Proteome of the adult zebrafish lens cortex (1 to 401 of 1605)

The cortex is the outer layer of the lens, made of younger fiber cells that are still differentiating and breaking down their organelles. Lenses from adult wild-type AB zebrafish were split into cortex and central nucleus by spinning each intact lens in a pipette tip. The cortical material was digested with trypsin and measured by label-free diaPASEF mass spectrometry, which adds ion-mobility separation to data-independent acquisition.

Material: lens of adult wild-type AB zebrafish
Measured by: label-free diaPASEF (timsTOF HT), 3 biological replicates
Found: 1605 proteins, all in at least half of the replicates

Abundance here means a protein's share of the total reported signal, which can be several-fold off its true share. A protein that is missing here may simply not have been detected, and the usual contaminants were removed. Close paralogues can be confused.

Gamma-crystallin S (crygs1)	7.3%
Crystallin, gamma M3 (crygm3)	5.8%
Beta A1-crystallin (cryba1a)	4.3%
Beta-crystallin A2 (cryba2b)	3.2%
Crystallin, gamma M6 (crygm6)	3.1%
Crygmx protein (crygmx)	3.1%
Uncharacterized protein LOC767711 (zgc:153846)	3%
Gamma-crystallin S (crygs2)	2.9%
Alpha-crystallin A chain (cryaa)	2.8%
Crystallin, gamma M7 (crygm7)	2.8%
Crystallin, gamma M4 (crygm4)	2.7%
Beta-crystallin B2 (crybb2)	2.6%
Crystallin, gamma S4 (crygs4)	2.4%
Beta-crystallin B1 (crybb1)	2.3%
Grifin (grifin)	2.3%
Beta-crystallin B3 (crybb3)	2.2%
Alpha-crystallin B chain (cryaba)	2.1%
Crystallin, gamma M2a (crygm2a)	2.1%
Crystallin, gamma S3 (crygs3)	1.9%
Crystallin, beta B1,-like 2 (crybb1l2)	1.9%
Jacalin 8 (jac8)	1.8%
Alpha-crystallin B chain (cryabb)	1.8%
Gamma-crystallin N-A (crygna)	1.8%
Crystallin, gamma M2c (crygm2c)	1.6%
Beta-crystallin A4 (cryba4)	1.3%
Crystallin, beta A1, like (cryba1l1)	1.3%
Gamma-crystallin N-B (crygnb)	1.2%
Fatty acid binding protein 11a (fabp4a)	1.1%
BetaA1c-crystallin (cryba1l2)	1%
Cystatin 14b, tandem duplicate 1 (cst14b.1)	0.95%
Beta-crystallin A2 (cryba2a)	0.89%
Jacalin 9 (jac9)	0.76%
Beta-crystallin B1 (crybb1l1)	0.61%
Crygm5 protein (crygm5)	0.61%
Crystallin, beta A1b (cryba1b)	0.58%
Lens fiber major intrinsic protein (mipb)	0.56%
Scinderin like a (scinla)	0.44%
Keratin, type I cytoskeletal 18 (krt18)	0.43%
Serpin peptidase inhibitor, clade B (Ovalbumin), member 1 (serpinb1)	0.4%
Aerolysin-like (loc564481)	0.36%
Actin alpha cardiac muscle 1a (acte1)	0.35%
Jacalin 4 (jac4)	0.34%
Annexin (anxa5b)	0.3%
Aquaporin-0a (mipa)	0.28%
Actin, cytoplasmic 2 (actbb/actba)	0.26%
Translationally-controlled tumor protein homolog (tpt1)	0.23%
Vimentin (vim)	0.23%
Alcohol dehydrogenase 8b (adh8b)	0.2%
Large ribosomal subunit protein eL19 (rpl19)	0.2%
Crystallin, gamma MX,-like 1 (crygmxl1)	0.2%
Beaded filament structural protein 2, phakinin (bfsp2)	0.19%
glutathione transferase (gstal)	0.19%
Aerolysin-like (loc564660)	0.16%
High mobility group nucleosome-binding domain-containing protein 3 (hmgn3)	0.16%
Elongation factor 1-alpha (eef1a)	0.15%
Crystallin, gamma M2f (crygm2f)	0.15%
Glyceraldehyde-3-phosphate dehydrogenase (gapdh)	0.14%
Glyceraldehyde-3-phosphate dehydrogenase 2 (gapdh-2)	0.14%
Glutathione S-transferase (gstp1.2)	0.13%
Tubulin alpha chain (tuba5)	0.13%
Annexin (anxa13l)	0.13%
Histone H2B (si:dkey-261m9.19)	0.12%
40S ribosomal protein S16 (rps16)	0.12%
Leucine-rich repeat-containing protein 20 isoform X1 (lrrc20)	0.12%
BetagammaX-crystallin (crybgx)	0.11%
Heat shock protein beta-1 (hspb1)	0.11%
Tubulin beta chain (tubb6)	0.11%
Thioredoxin (txnb)	0.11%
Filensin (bfsp1)	0.11%
Protein S100 (s100a10b)	0.1%
Ubiquitin-ribosomal protein eS31 fusion protein (rps27a)	0.1%
Phosphoglycerate kinase (pgk1)	0.1%
14-3-3 protein theta (ywhaqb)	0.097%
Tubulin beta chain (tubb2b)	0.097%
phosphopyruvate hydratase (eno1a)	0.097%
Tubulin alpha chain (tuba1b)	0.097%
Histone H2A (zgc:56685)	0.091%
Pyruvate kinase (pkma)	0.087%
Phosphoglucomutase-2 (pgm2)	0.087%
Eukaryotic translation initiation factor 5A (eif5a2)	0.087%
Tubulin beta chain (tubb4b)	0.085%
Si:dkey-164f24.2 (si:dkey-164f24.2)	0.081%
Histone H3-like (LOC570405)	0.081%
Spectrin alpha chain, non-erythrocytic 1 isoform X2 (sptan1)	0.079%
Large ribosomal subunit protein uL11 (rpl12)	0.078%
Elongation factor 2b (eef2b)	0.078%
Rab GDP dissociation inhibitor (gdi1)	0.077%
Gamma-crystallin M2 (crygm2e)	0.076%
non-specific serine/threonine protein kinase (pak2a)	0.076%
Moesin a (msna)	0.073%
Lens intrinsic membrane protein 2.3 (lim2.3)	0.072%
Annexin (anxa2a)	0.071%
Ubiquitin carboxyl-terminal hydrolase (uchl1)	0.069%
Small ribosomal subunit protein eS25 (rps25)	0.069%
Transketolase (tkta)	0.067%
Lengsin (lgsn)	0.067%
Small ribosomal subunit protein uS13 (rps18)	0.067%
Cofilin-1 (cfl1)	0.067%
Calpain 1, large subunit isoform X1 (capn1b)	0.067%
L-lactate dehydrogenase B-A chain (ldhba)	0.067%
Ribosomal protein S10 (rps10)	0.066%
Glutathione peroxidase (gpx9)	0.064%
Small ribosomal subunit protein uS8 (rps15a)	0.062%
Small ribosomal subunit protein eS19 (rps19)	0.062%
Large ribosomal subunit protein uL14 (rpl23)	0.062%
WD repeat domain 1 (wdr1)	0.061%
Large ribosomal subunit protein eL30 (rpl30)	0.06%
Small ribosomal subunit protein uS2 (rpsa)	0.059%
Small ribosomal subunit protein eS4 (rps4x)	0.058%
Fructose-bisphosphate aldolase C-B (aldocb)	0.058%
Small ribosomal subunit protein eS1 (rps3a)	0.057%
Peptidyl-prolyl cis-trans isomerase (ppiab)	0.057%
Regucalcin (rgn)	0.057%
Major vault protein (mvp)	0.057%
glutathione transferase (gstm.1)	0.057%
Large ribosomal subunit protein uL5 (rpl11)	0.056%
Glutathione peroxidase (gpx4b)	0.056%
Large ribosomal subunit protein uL10 (rplp0)	0.056%
Argininosuccinate synthase (ass1)	0.056%
Peroxiredoxin-6 (prdx6)	0.055%
Nucleosome assembly protein 1-like 1 isoform X1 (nap1l1)	0.055%
Small ribosomal subunit protein RACK1 (gnb2l1)	0.055%
Catenin alpha-1 (ctnna1)	0.055%
Transitional endoplasmic reticulum ATPase (vcp)	0.054%
Large ribosomal subunit protein uL13 (rpl13a)	0.053%
Calpain-3 (capn3a)	0.052%
Heat shock cognate 70 (hsc70)	0.052%
Calpain, small subunit 1 b (capns1b)	0.052%
Aminopeptidase (npepps)	0.051%
Glial fibrillary acidic protein (gfap)	0.051%
D-dopachrome decarboxylase (ddt)	0.051%
Glucose-6-phosphate 1-dehydrogenase (g6pd)	0.051%
DNA-(apurinic or apyrimidinic site) lyase (rps3)	0.051%
Crystallin, gamma MX,-like 2 (crygmxl2)	0.047%
Large ribosomal subunit protein eL22 (rpl22)	0.047%
40S ribosomal protein S24 (rps24)	0.047%
Mitotic interactor and substrate of PLK1 isoform X1 (misp)	0.047%
Annexin (anxa3b)	0.047%
Vimentin like (viml)	0.047%
Lens intrinsic membrane protein 2.5 (lim2.5)	0.046%
Heat shock cognate 70 kDa protein (hspa8b)	0.046%
Ribosomal protein L5 (rpl5b)	0.045%
Large ribosomal subunit protein eL24 (rpl24)	0.045%
Small ribosomal subunit protein uS10 (rps20)	0.045%
Thioredoxin (txna)	0.045%
Small ribosomal subunit protein uS15 (rps13)	0.044%
Echinoderm microtubule-associated protein-like 2 (eml2)	0.044%
Nucleoside diphosphate kinase (nme2b.1)	0.043%
Large ribosomal subunit protein eL14 (rpl14)	0.043%
Annexin (anxa13)	0.043%
Thimet oligopeptidase 1 (thop1)	0.043%
GTP-binding nuclear protein Ran (ran)	0.043%
Beta-galactosidase (si:dkey-224e22.2)	0.043%
Peroxiredoxin-5 (prdx5)	0.042%
Small ribosomal subunit protein eS28 (rps28)	0.042%
Coatomer subunit beta' (copb2)	0.042%
Phosphoglycerate mutase (pgam1b)	0.041%
Alpha-actinin-4 (actn4)	0.041%
Lactase-like isoform X1 (lctla)	0.041%
Small ribosomal subunit protein uS7 (rps5)	0.041%
6-phosphogluconate dehydrogenase, decarboxylating (pgd)	0.04%
60S ribosomal protein L21 (rpl21)	0.04%
Aspartate aminotransferase (got1)	0.04%
Spectrin beta chain (sptbn2)	0.04%
Large ribosomal subunit protein eL27 (rpl27)	0.039%
4-trimethylaminobutyraldehyde dehydrogenase A (aldh9a1a)	0.039%
Tubulin alpha chain (tuba8l4)	0.038%
Annexin (anxa4)	0.038%
Calpain small subunit 1 (capns1a)	0.038%
D-3-phosphoglycerate dehydrogenase (phgdh)	0.038%
Scinderin-like b (scinlb)	0.038%
Cystatin 14b, tandem duplicate 2 (cst14b.2)	0.036%
Transaldolase (taldo1)	0.036%
transketolase (tktb)	0.036%
Large ribosomal subunit protein uL2 (rpl8)	0.036%
Small ribosomal subunit protein uS12 (rps23)	0.036%
Peptidyl-prolyl cis-trans isomerase (ppiaa)	0.036%
40S ribosomal protein S26 (rps26l)	0.035%
Grancalcin (gca)	0.035%
glutathione transferase (gstr)	0.035%
Small ribosomal subunit protein eS8 (rps8)	0.035%
Large ribosomal subunit protein eL33 (rpl35a)	0.035%
Gamma-glutamyl cyclotransferase (ggctb)	0.035%
Ras-related protein Rap-1b (rap1b)	0.035%
Large ribosomal subunit protein eL31 (rpl31)	0.035%
Heat shock cognate 71 kDa protein (hspa8)	0.035%
Delta-aminolevulinic acid dehydratase (alad)	0.034%
60S ribosomal protein L37a (zgc:171772)	0.034%
Pterin-4-alpha-carbinolamine dehydratase (pcbd1)	0.034%
Small ribosomal subunit protein eS21 (rps21)	0.033%
Small ribosomal subunit protein uS11 (rps14)	0.033%
Small ribosomal subunit protein eS17 (zgc:114188)	0.033%
Large ribosomal subunit protein uL16 (rpl10)	0.033%
Small ribosomal subunit protein uS17 (rps11)	0.033%
Large ribosomal subunit protein uL24 (rpl26)	0.032%
40S ribosomal protein S12 (rps12)	0.032%
Lactase-like b (lctlb)	0.032%
Phosphatidylethanolamine binding protein (pebp1)	0.032%
Macrophage migration inhibitory factor (mif)	0.032%
14-3-3 protein beta/alpha-A (ywhaba)	0.031%
Eukaryotic translation initiation factor 3 subunit H-B (eif3hb)	0.031%
Diacylglycerol kinase (dgkaa)	0.031%
Periaxin isoform X1 (prx)	0.03%
Tyrosine 3-monooxygenase/tryptophan 5-monooxygenase activation protein, zeta polypeptide (ywhaz)	0.03%
40S ribosomal protein S27 (rps27l)	0.03%
Malate dehydrogenase (mdh1aa)	0.029%
14-3-3 protein epsilon (ywhae2)	0.029%
Peroxiredoxin-2 (prdx2)	0.029%
Profilin (pfn2a)	0.029%
Collagen alpha-1(XXVIII) chain isoform X1 (col28a1a)	0.029%
Chloride intracellular channel protein (clic5b)	0.029%
Cystatin 14a, tandem duplicate 2 (cst14a.2)	0.029%
Elongation factor 1-gamma (eef1g)	0.028%
Calbindin (calb1)	0.028%
Phosphoglycerate mutase (pgam1a)	0.028%
14-3-3 protein eta (ywhah)	0.028%
Gelsolin (gsna)	0.027%
40S ribosomal protein S6 (rps6)	0.027%
Rab GDP dissociation inhibitor (gdi2)	0.027%
Large ribosomal subunit protein eL34 (rpl34)	0.027%
Tyrosine 3-monooxygenase/tryptophan 5-monooxygenase activation protein, beta polypeptide like isoform X1 (ywhabl)	0.027%
Hsc70-interacting protein (st13)	0.027%
Crystallin, beta B1, like 3 (crybb1l3)	0.027%
RAB35, member RAS oncogene family a (rab35a)	0.027%
Eukaryotic initiation factor 4A-II (eif4a2)	0.026%
ADP-ribose pyrophosphatase, mitochondrial precursor (nudt9)	0.026%
RNA helicase (ddx19a)	0.026%
Small ribosomal subunit protein eS7 (rps7)	0.026%
Lens intrinsic membrane protein 2.4 (lim2.4)	0.025%
Large ribosomal subunit protein uL30 (rpl7)	0.025%
Plectin isoform X1 (plecb)	0.025%
Plectin isoform X1 (pleca)	0.025%
Large ribosomal subunit protein uL1 (rpl10a)	0.025%
Developmentally-regulated GTP-binding protein 2 (drg2)	0.024%
Proteasome subunit alpha type (psma1)	0.024%
Uncharacterized protein LOC569993 (zgc:162944)	0.024%
Nascent polypeptide-associated complex subunit alpha (naca)	0.024%
Ras-related protein Rab-2A (rab2a)	0.024%
78 kDa glucose-regulated protein (hspa5)	0.024%
Nuclear transport factor 2 (nutf2)	0.024%
peptidylprolyl isomerase (fkbp1aa)	0.024%
Copine-1 isoform X1 (cpne1)	0.024%
Large ribosomal subunit protein eL13 (rpl13)	0.023%
Triosephosphate isomerase B (tpi1b)	0.023%
Serine/threonine-protein phosphatase 2A activator (ptpa)	0.023%
RAB15, member RAS oncogene family (rab15)	0.023%
Protein phosphatase 1A (ppm1aa)	0.023%
Selenoprotein J (selenoj)	0.022%
Large ribosomal subunit protein eL28 (rpl28)	0.022%
Heat shock protein HSP 90-beta (hsp90ab1)	0.022%
Large ribosomal subunit protein P2 (rplp2l)	0.022%
Proteasome subunit alpha type (psma6b)	0.022%
Glutamate--cysteine ligase (gclc)	0.022%
Novel protein similar to human proliferation-associated 2G4 protein (PA2G4) (pa2g4a)	0.022%
Lactoylglutathione lyase (glo1)	0.022%
FAU ubiquitin-like and ribosomal protein S30 fusion b (faua)	0.021%
Myosin-10 isoform X1 (myh10)	0.021%
Synemin (synm)	0.021%
Parkinson disease protein 7 homolog (park7)	0.021%
Glucose-6-phosphate isomerase (gpia)	0.021%
Filamin-A isoform X1 (flna)	0.02%
Junction plakoglobin a (jupa)	0.02%
Large ribosomal subunit protein uL22 (rpl17)	0.02%
Zgc:92481 (vwa5a)	0.02%
Calpain 1, (mu/I) large subunit a (capn1a)	0.02%
Ubiquitin carboxyl-terminal hydrolase (uchl3)	0.02%
Calmodulin (calm1a)	0.02%
Cold inducible RNA binding protein (cirbpa)	0.02%
14-3-3 protein beta/alpha-B (ywhabb)	0.02%
SERPINE1 mRNA binding protein 1a isoform X1 (serbp1a)	0.02%
Cytoplasmic dynein 1 heavy chain 1 (dync1h1)	0.02%
ADP-ribosylation factor (arf4b)	0.02%
Proteasome subunit alpha type (psma3)	0.02%
Glutathione synthetase (gss)	0.02%
Superoxide dismutase [Cu-Zn] (sod1)	0.02%
Proteasome subunit alpha type (psma4)	0.019%
Large ribosomal subunit protein uL15 (rpl27a)	0.019%
Proteasome subunit alpha type (psma8)	0.019%
Multifunctional protein ADE2 (paics)	0.019%
Mitogen-activated protein kinase (mapk1)	0.019%
Dipeptidyl peptidase 3 (dpp3)	0.018%
Translation initiation factor eIF2B subunit alpha (eif2b1)	0.018%
Coxsackievirus and adenovirus receptor homolog (cxadr)	0.018%
Ankyrin-3 isoform X1 (ank3b)	0.018%
ADP-ribosylation factor (arf1)	0.018%
Lens epithelial cell protein LEP503 (lenep)	0.018%
Small ribosomal subunit protein uS14 (rps29)	0.018%
Heat shock protein HSP 90-alpha (hsp90aa1.2)	0.018%
Trans-1,2-dihydrobenzene-1,2-diol dehydrogenase (dhdh)	0.017%
Eukaryotic translation initiation factor 5A-1 (eif5a)	0.017%
Programmed cell death 4a (pdcd4a)	0.017%
Peptidyl-prolyl cis-trans isomerase (ppib)	0.017%
Protein phosphatase 1F (ppm1f)	0.017%
14-3-3 protein epsilon (ywhae1)	0.017%
Large ribosomal subunit protein uL23 (rpl23a)	0.017%
Ubiquitin-like modifier-activating enzyme 1 (uba1)	0.017%
Fructose-bisphosphate aldolase (aldoaa)	0.017%
Eukaryotic translation initiation factor 3 subunit L (eif3l)	0.017%
Argininosuccinate lyase (asl)	0.017%
Protein phosphatase 1A, magnesium dependent, alpha isoform X1 (ppm1bb)	0.017%
Importin subunit beta-1 (kpnb1)	0.017%
Fructose-1,6-bisphosphatase 1 (fbp1a)	0.017%
Proteasome subunit beta (psmb5)	0.016%
small monomeric GTPase (rab5aa)	0.016%
F-box only protein 50 (nccrp1)	0.016%
Sepiapterin reductase (spra)	0.016%
L-lactate dehydrogenase A chain (ldha)	0.016%
Cell division control protein 42 homolog (cdc42l)	0.016%
Myosin, light chain 1, alkali; skeletal, fast (myl1)	0.016%
Probable thiopurine S-methyltransferase (tpmt)	0.016%
Large ribosomal subunit protein P2 (rplp2)	0.016%
Pyridoxal (pyridoxine, vitamin B6) phosphatase (pdxp)	0.016%
Myosin-9 (myh9a)	0.016%
Dynein light chain (dynll1)	0.016%
Small ribosomal subunit protein uS4 (rps9)	0.015%
Ganglioside-induced differentiation-associated protein 2 (gdap2)	0.015%
Eukaryotic translation initiation factor 3 subunit D (eif3d)	0.015%
Large ribosomal subunit protein eL6 (rpl6)	0.015%
60S ribosomal protein L7a (rpl7a)	0.015%
ubiquitinyl hydrolase 1 (usp9)	0.015%
Ribosomal protein L4 (rpl4)	0.015%
Tubulin beta chain (tubb1)	0.015%
Proteasome subunit alpha type (psma5)	0.015%
Gamma-crystallin B (si:dkey-57a22.14)	0.015%
Galectin (lgals3a)	0.015%
Eukaryotic translation initiation factor 3 subunit K (eif3k)	0.015%
Large ribosomal subunit protein eL20 (rpl18a)	0.015%
2',3'-cyclic-nucleotide 3'-phosphodiesterase (cnp)	0.015%
E2 ubiquitin-conjugating enzyme (ube2nb)	0.015%
Aspartate--tRNA ligase, cytoplasmic (dars1)	0.015%
Uncharacterized protein LOC449555 (zgc:101858)	0.015%
Annexin (anxa6)	0.015%
Ubiquitin-conjugating enzyme E2 variant 2 (ube2v2)	0.015%
Lens intrinsic membrane protein 2.2 (lim2.2)	0.014%
Glutathione S-transferase LANCL1 (lancl1)	0.014%
T-complex protein 1 subunit alpha (tcp1)	0.014%
Ras-related protein Rab-11A (rab11a)	0.014%
Ester hydrolase C11orf54 homolog (zgc:85789)	0.014%
Small ribosomal subunit protein uS5 (rps2)	0.014%
Protein disulfide-isomerase (p4hb)	0.014%
Ubiquitin fusion degradation 1-like (ufd1l)	0.014%
Cystathionine gamma-lyase (cth)	0.014%
E2 ubiquitin-conjugating enzyme (ube2d1a)	0.014%
Eukaryotic translation initiation factor 3 subunit E-A (eif3ea)	0.014%
Proteasome subunit beta (psmb6)	0.014%
Myosin, light chain 6, alkali, smooth muscle and non-muscle (myl6)	0.014%
Calretinin (calb2a)	0.014%
Guanine nucleotide-binding protein G(i) subunit alpha-3 (gnai3)	0.014%
Eukaryotic translation initiation factor 3 subunit F (eif3f)	0.014%
Selenoprotein W (selenow)	0.014%
ADP/ATP translocase (slc25a5)	0.013%
Neuronal cell adhesion molecule (nrcamb)	0.013%
Proteasome subunit beta (psmb3)	0.013%
Elongation factor 1-delta (eef1da)	0.013%
Eukaryotic translation initiation factor 2 subunit 3 (eif2s3)	0.013%
A-kinase anchor protein 2 isoform X1 (palm2akap2)	0.013%
Dihydropyrimidinase-related protein 2 isoform X1 (dpysl2b)	0.013%
Protein phosphatase 1 regulatory subunit 7 (ppp1r7)	0.013%
Heterogeneous nuclear ribonucleoprotein Q (syncrip)	0.013%
14-3-3 protein gamma-1 (ywhag1)	0.013%
GCS light chain (gclm)	0.013%
Ras-related protein Rab-1A (rab1aa)	0.013%
Actin-related protein 2/3 complex subunit 4 (arpc4)	0.013%
Proteasome subunit beta (psmb4)	0.013%
Glycerophosphocholine cholinephosphodiesterase ENPP6 (enpp6)	0.013%
Transcription factor BTF3 (btf3)	0.013%
Ubiquitin carboxyl-terminal hydrolase (usp5)	0.013%
Spectrin beta chain (sptbn1)	0.013%
Uridylate-specific endoribonuclease B (endoub)	0.013%
Ribose-phosphate pyrophosphokinase 1 (prps1a)	0.013%
Lysozyme g (lygl1)	0.012%
Trafficking protein particle complex subunit (trappc3)	0.012%
inorganic diphosphatase (ppa1b)	0.012%
NSFL1 cofactor p47 (nsfl1c)	0.012%
ATP-dependent 6-phosphofructokinase (pfkpa)	0.012%
Death-associated protein-like 1 homolog (dap1b)	0.012%
Hydrolase RBBP9 (rbbp9)	0.012%
Cullin-associated NEDD8-dissociated protein 1 (cand1)	0.012%
Large ribosomal subunit protein eL38 (rpl38)	0.012%
26S proteasome non-ATPase regulatory subunit 2 (psmd2)	0.012%
Large ribosomal subunit protein eL36 (rpl36)	0.012%
Sodium/potassium-transporting ATPase subunit beta (atp1b1a)	0.012%
Gamma-crystallin A (si:dkey-57a22.15)	0.012%
Ubiquitin carboxyl-terminal hydrolase 7 (usp7)	0.012%
F-box only protein 2 (fbxo2)	0.012%
Thioredoxin domain-containing protein 17 (txndc17)	0.012%
Phosphoglucomutase-1 (pgm1)	0.012%
Microtubule-associated protein RP/EB family member 3 isoform X1 (mapre3b)	0.011%
Neuronal cell adhesion molecule isoform X1 (nrcama)	0.011%
Carboxymethylenebutenolidase homolog (cmbl)	0.011%
Ras-related protein rab7-like (zgc:100918)	0.011%
Proteasome subunit beta type-1 (psmb1)	0.011%
Midkine (mdkb)	0.011%
Ras-related protein Rab-1A (rab1ab)	0.011%
Eukaryotic translation initiation factor 3 subunit A (eif3a)	0.011%
X-prolyl aminopeptidase (aminopeptidase P) 1, soluble (xpnpep1)	0.011%
Protein phosphatase 1B (ppm1ba)	0.011%
Eukaryotic translation initiation factor 4B isoform X1 (eif4bb)	0.011%
T-complex protein 1 subunit delta (cct4)	0.011%
RAN-binding protein 1 (ranbp1)	0.011%
N-acetyltransferase 16 (nat16)	0.011%

Crystallins fill the top of the list, led by gamma-S and gamma-M types, with beta and alpha crystallins interspersed, as expected for a tissue packed with refractive proteins. Fiber-cell membrane and cytoskeletal proteins such as aquaporin-0 (mipb, mipa), vimentin and phakinin (bfsp2) appear further down, each below 1%, while lens-associated jacalin and grifin proteins are prominent.